SUGT1 (Protein SGT1 homolog) in Bos taurus

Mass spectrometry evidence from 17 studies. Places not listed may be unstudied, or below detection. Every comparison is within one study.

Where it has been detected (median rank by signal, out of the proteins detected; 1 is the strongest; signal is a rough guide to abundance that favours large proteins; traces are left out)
* oocytes | rank 43 of 700 (2 studies, 37 to 49)
* 4-6 cell embryo | rank 120 of 1600 (1 study)
* embryo | rank 150 of 1700 (1 study)
* 8-12 cell embryo | rank 160 of 1600 (1 study)
* granulosa cells | rank 780 of 4100 (1 study)
* blastocyst | rank 560 of 2200 (2 studies, 470 to 660)
* testis | rank 920 of 4400 (1 study)
* MDBK cells | rank 850 of 3100 (1 study)
* MDBK cells (Bos taurus with Caprine alphaherpesvirus 1) | rank 910 of 3100 (1 study)
* anterior pituitary | rank 1000 of 3800 (1 study)
* arcuate nucleus | rank 1300 of 4300 (1 study)
* kidney | rank 1600 of 5200 (1 study)
* myoblasts | rank 1600 of 4800 (1 study)
* cumulus cells | rank 1200 of 2100 (1 study)
* rumen epithelium | rank 1700 of 3000 (1 study)
* submandibular gland | rank 1700 of 3100 (1 study)

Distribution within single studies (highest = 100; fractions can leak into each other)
* oviduct decellularized extracellular matrix 100, ovarian cortex decellularized extracellular matrix 45, ovarian medulla decellularized extracellular matrix 43, endometrium decellularized extracellular matrix 41

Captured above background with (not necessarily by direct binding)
* immunoprecipitates from bovine testis; anti-alpha4s pull-down vs OX8 control antibody pull-down: 3.1-fold (n=4)

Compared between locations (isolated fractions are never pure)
* Bos taurus decellularized extracellular matrix; endometrium vs oviduct: 2.3-fold lower (n=10)